## Sus scrofa FAM3B FAM3 metabolism regulating signaling molecule B

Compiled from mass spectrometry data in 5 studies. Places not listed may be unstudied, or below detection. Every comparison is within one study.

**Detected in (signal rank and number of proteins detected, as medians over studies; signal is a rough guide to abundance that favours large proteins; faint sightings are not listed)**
  sperm	no. 510 of 1500 (2 studies, 430 to 590)
  stomach pylorus	no. 860 of 3000 (1 study)
  sperm	no. 700 of 1700 (1 study)

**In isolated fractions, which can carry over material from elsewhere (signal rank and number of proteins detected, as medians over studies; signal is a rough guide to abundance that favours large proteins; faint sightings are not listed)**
  gastric parietal cells, stimulation-associated vesicles	no. 320 of 2400 (1 study)
  gastric parietal cells, tubulovesicles	no. 650 of 2400 (1 study)